Title: EBAG9 – Receptor-binding cancer antigen expressed on SiSo cells in Homo sapiens

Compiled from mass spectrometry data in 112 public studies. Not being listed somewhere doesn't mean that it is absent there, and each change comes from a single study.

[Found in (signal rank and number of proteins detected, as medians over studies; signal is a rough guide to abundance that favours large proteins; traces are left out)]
carotid atherosclerotic plaque; rank 300 of 4400 (1 study)
prostate cancer organoids; rank 1500 of 7100 (1 study)
lung tumor; rank 1600 of 6800 (2 studies, 290 to 2900)
iPSC-derived retinal pigment epithelium; rank 2000 of 7600 (1 study)
ovarian tumor; rank 2300 of 8900 (1 study)
bile duct; rank 1900 of 4600 (1 study)
Ramos cells; rank 2400 of 6800 (1 study)
EBC-1 cells; rank 2800 of 7100 (1 study)
PC-3 cells; rank 2800 of 6600 (2 studies, 2800 to 2900)
AMO-1 cells; rank 2600 of 5300 (1 study)
RKO cells; rank 3000 of 7300 (1 study)
LP-1 cells; rank 3200 of 8100 (1 study)
OCI-AML3 cells; rank 2000 of 2900 (1 study)
mesenchymal stem cells; rank 3000 of 6300 (1 study)
MV4-11 cells; rank 3600 of 7400 (3 studies, 1400 to 5200)
22Rv1 cells; rank 3200 of 6000 (3 studies, 1700 to 3400)
MCF-7 cells; rank 3800 of 7300 (6 studies, 2600 to 5100)
retinal pigment epithelium; rank 3800 of 7100 (1 study)
A549 cells; rank 4300 of 9300 (3 studies, 4100 to 4600)
THP-1 cells; rank 3800 of 7100 (1 study)
KBM-7 cells; rank 3900 of 7500 (1 study)
NCI-H2030 cells; rank 3700 of 6500 (2 studies, 3400 to 3900)
prostate cancer cells; rank 4500 of 9600 (1 study)
TT cells; rank 4200 of 8100 (1 study)
LPS141 cells; rank 4200 of 8200 (1 study)
liver metastasis; rank 4000 of 7000 (1 study)
K562 cells; rank 4300 of 7800 (6 studies, 2500 to 5000)
K029A cells; rank 3900 of 6600 (1 study)
U937 cells; rank 3500 of 5200 (2 studies, 2000 to 5000)
OPM-2 cells; rank 4400 of 8100 (1 study)
HCT116 cells; rank 4600 of 8700 (4 studies, 3200 to 6100)
Jurkat cells; rank 4500 of 8300 (2 studies, 3800 to 5200)
HT-29 cells; rank 4800 of 9400 (2 studies, 4300 to 5300)
PSN1 cells; rank 4700 of 8900 (1 study)
AML cells; rank 3900 of 6000 (1 study)
JJN-3 cells; rank 4700 of 8400 (1 study)
A431 cells; rank 4600 of 8000 (2 studies, 4300 to 4900)
colon goblet cells; rank 4200 of 6800 (1 study)
HepG2 cells; rank 4700 of 8200 (6 studies, 2300 to 5100)
mammary xenograft tumor (Homo sapiens with Mus musculus); rank 4700 of 8100 (1 study)
SH-SY5Y cells; rank 4900 of 8300 (2 studies, 4300 to 5400)
HUVEC; rank 4300 of 6500 (3 studies, 3000 to 5700)
colorectal cancer organoids; rank 4200 of 6200 (1 study)
NCI-H929 cells; rank 5000 of 8500 (1 study)
IMR-90 cells; rank 4700 of 7500 (1 study)
colorectal tumor; rank 5400 of 10000 (1 study)
Merkel cell carcinoma xenograft tumor (Homo sapiens with Mus musculus); rank 5600 of 11000 (1 study)
iPSC-derived endothelial cells; rank 4500 of 6700 (1 study)
HFFF-TERT fibroblasts (Homo sapiens with Vaccinia virus); rank 4600 of 7200 (1 study)
MDA-MB-231 cells; rank 4900 of 7900 (2 studies, 4300 to 5400)
A-498 cells; rank 4800 of 7400 (1 study)
HEK293T cells; rank 5100 of 8400 (4 studies, 4500 to 5900)
cultured breast cell line; rank 4600 of 6900 (1 study)
A375 cells; rank 5100 of 8600 (2 studies, 5000 to 5300)
CD4+ T cells; rank 4900 of 7700 (1 study)
HEK293 cells; rank 5400 of 9200 (2 studies, 4500 to 6300)
NALM-6 cells; rank 5100 of 8100 (1 study)
LS180 cells; rank 6000 of 11000 (1 study)
SU.86.86 cells; rank 5100 of 7900 (1 study)
1321N1 cells; rank 6000 of 11000 (1 study)
induced pluripotent stem cells; rank 5400 of 8500 (2 studies, 4500 to 6200)
HFFF-TERT fibroblasts; rank 4900 of 7000 (1 study)
HFFF-TERT fibroblasts (Homo sapiens with Human betaherpesvirus 5); rank 5200 of 7800 (1 study)
Huh7 cells; rank 5800 of 9500 (2 studies, 5000 to 6500)
colon organoids; rank 5100 of 7400 (1 study)
SK-MEL-2 cells; rank 5300 of 8000 (1 study)
A549 cells (Homo sapiens with Influenza A virus); rank 5700 of 8800 (2 studies, 5600 to 5800)
SEM cells; rank 5500 of 8100 (1 study)
NCI-H660 cells; rank 6000 of 9500 (1 study)
SW1463 cells; rank 5800 of 8600 (1 study)
embryonic stem cells; rank 6100 of 9000 (1 study)
MDA-MB-468 cells; rank 6800 of 11000 (1 study)
embryoid bodies; rank 6400 of 9500 (1 study)
iPSC-derived cardiomyocytes; rank 7100 of 11000 (1 study)
SK-MEL-28 cells; rank 7300 of 11000 (1 study)

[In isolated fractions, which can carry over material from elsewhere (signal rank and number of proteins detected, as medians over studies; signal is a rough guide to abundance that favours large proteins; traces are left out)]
neuroblastoma xenograft, plasma membrane; rank 1300 of 4400 (1 study)

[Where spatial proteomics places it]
Golgi apparatus, including endosome and lysosome; HCC827 cells, MCF7 cells, NCI-H322 cells, U251 cells
golgi apparatus; HEK293 cells, THP-1 cells

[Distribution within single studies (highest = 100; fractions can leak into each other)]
upper aerodigestive tract cancer cell lines 100, biliary tract cancer cell lines 84, esophagus cancer cell lines 79, breast cancer cell lines 78, down to pleura cancer cell lines 34
HCC1419 cells 100, MCF7 cells 74, T47D cells 73, HCC38 cells 66, down to SUM149PT cells 47
HCC1937 cells 100, MDA-MB-453 cells 60, BT-549 cells 51, SUM185PE cells 50, down to MDA-MB-468 cells 41
TT cells 100, SU.86.86 cells 46, COR-L24 cells 33, KYSE-270 cells 29
MCF7 cells 100, K562 cells 98, NCI-H2030 cells 75, Jurkat cells 71, down to NCI-H1975 cells 25

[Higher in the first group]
STM METTL3 inhibitor vs DMSO, in cultured human cells: 1.3x (n=4)
Inflachromene (5 days) vs untreated, in proliferative early-passage human IMR90 lung fibroblasts: 2x (n=3)
Ngn2-induced neurons (18 days) vs hiPSCs, in human hiPSC-derived Ngn2-induced neurons vs human hiPSCs: 9.3x (n=2)
day 2 vs day 0 of neuronal differentiation, in H9 human embryonic stem cells differentiating into induced neurons by NGN2 induction: 1.5x (n=2)
day 4 vs day 0 of neuronal differentiation, in H9 human embryonic stem cells differentiating into induced neurons by NGN2 induction: 1.6x (n=2)
day 6 vs day 0 of neuronal differentiation, in H9 human embryonic stem cells differentiating into induced neurons by NGN2 induction: 1.4x (n=2)
day 8 vs day 0 of neuronal differentiation, in H9 human embryonic stem cells differentiating into induced neurons by NGN2 induction: 1.5x (n=2); this study has 2 more such comparisons
day 17 of differentiation vs day 0, in human induced pluripotent stem cells differentiated into keratinocytes in culture: 2x (n=5)
chronic BRAF-inhibitor resistant vs parental, both DMSO-treated, in human K029A melanoma cells: 1.5x (n=3)
ATP6V1E1 knockdown vs non-targeting control, in lysosomes isolated by Lyso-IP from human K562 CRISPRi cells (total lysosomal extract): 2x (n=3)
compound T (48 h) vs DMSO, in human LNCaP cells: 1.8x (n=3)
FGF2 (24 h) vs control, in human MCF-7 breast cancer cells: 1.5x (n=3)
FGF4 (24 h) vs control, in human MCF-7 breast cancer cells: 1.6x (n=3)
long-term estrogen-deprived (LTED) cells in their own estrogen-free medium vs parental cells in normal medium, in human MCF7 breast cancer cells: 1.6x (n=3)
5 uM brequinar (7 days) vs DMSO, in human PaTu-8902 pancreatic cancer cells: 1.5x (n=3)
10 µM TBBPA vs DMSO (4 days), in in vitro differentiated human SGBS adipocytes: 1.7x (n=4)
10 µM TCBPA vs DMSO (4 days), in in vitro differentiated human SGBS adipocytes: 2x (n=4)

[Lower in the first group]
osteogenic induction for 14 days vs growth medium (day 0), mock control cells, in human ASC/TERT1 adipose-derived mesenchymal stem cells carrying an empty vector: 2.2x (n=3)
MERS-CoV infection (24 h) vs mock, in human Huh7 hepatoma cells: 1.4x (n=3)
replicative senescent vs proliferative, in total lysate of human IMR90 lung fibroblasts: 1.6x (n=4)
day 5 vs day 3 of doxycycline-induced NGN3 differentiation, in human NGN3-inducible iPSC-derived neurons (NGN3m line) differentiated in culture: quantified only in Day 3 (n=3)
H1N1 (MOI 5, 48 h) vs mock infection, in human iPSC-derived (KOLF2.1J) neurons differentiated for 21 days: 1.7x (n=3)
5 uM brequinar (24 h) vs DMSO, in human PaTu-8988T pancreatic cancer cells: 1.6x (n=3)
48 h after enzymatic dissociation vs undissociated monolayer, in human induced pluripotent stem cell-derived retinal pigment epithelium monolayers: 1.3x (n=3)

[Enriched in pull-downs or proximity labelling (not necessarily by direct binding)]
Kir2.1 Δ314-315 mutant BioID vs transmembrane control BioID, in BirA*-FLAG bait BioID streptavidin pull-downs from human Flp-In T-REx 293 cells: 4.1x (n=3)
YnPal probe vs palmitic acid control, in NeutrAvidin pull-downs of clicked lipid-probe-labelled proteins from human HEK293T cells: quantified only in YnPal wild type (n=2)
with hydroxylamine vs without hydroxylamine, in acyl-biotin exchange pull-downs from human HEK293T cells: quantified only in with hydroxylamine (n=2)
alk-16 labelling vs DMSO, both hydroxylamine eluted, in click chemistry streptavidin pull-downs (hydroxylamine eluted) from human HEK293T cells: quantified only in alk-16 (n=3)
EPHA2-BirA*-FLAG BioID vs YFP-BirA*-FLAG control, in streptavidin pull-downs from human HEK293 T-REx cells expressing BirA*-FLAG fusions, induced with tetracycline and treated with biotin: quantified only in EPHA2 BioID (n=3)
SCYL1(WT)-BirA vs BirA only, in streptavidin pull-downs from human MCF-7 SCYL1 knockout cells expressing BirA fusion proteins: 3.8x (n=12)

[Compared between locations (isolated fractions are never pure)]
membrane/organelle fraction vs cytosol, resting cells, in Homo sapiens CD4+ T cells: 3.2x higher (n=3)
HUVECs vs iPSCs, in Homo sapiens: 2.5x higher (n=3)

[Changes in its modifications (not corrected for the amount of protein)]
S36 phosphorylation (O00559): CRP-XL (10 µg/ml, 5 min) vs resting, in washed blood platelets from healthy adult volunteers: 1.3x lower (n=5)
S36 phosphorylation (O00559): lapatinib (24 h) vs DMSO, in human OE19 oesophageal adenocarcinoma cells: 1.9x higher (n=3)
S36 phosphorylation (O00559): cisplatin for 24 h vs untreated, V5-CT45 cells, in human OVCAR5 ovarian cancer cells: 2.1x lower (n=4)
S36 phosphorylation (O00559): okadaic acid vs untreated, in human retinal pigment epithelial cells: 1.5x lower (n=3)
S36 phosphorylation (O00559): differentiated adipocytes (solvent) vs preadipocytes, in differentiated human SGBS adipocytes at day 12 vs human SGBS preadipocytes: 3.6x higher (n=4)
S62 phosphorylation (O00559): DYRK1A(WT)-SFB overexpression vs parental, in human RPE-1 retinal pigment epithelial cells: 1.6x lower (n=4)
T41 phosphorylation (O00559): MRTX1257 (72 h) vs DMSO, in human SW837 colorectal cancer cells: 1.4x higher (n=4)
T99 phosphorylation (O00559): 30 min anti-IgM stimulation vs unstimulated, both with DMSO solvent, in human BL-2 Burkitt lymphoma cells: 2.8x lower (n=2)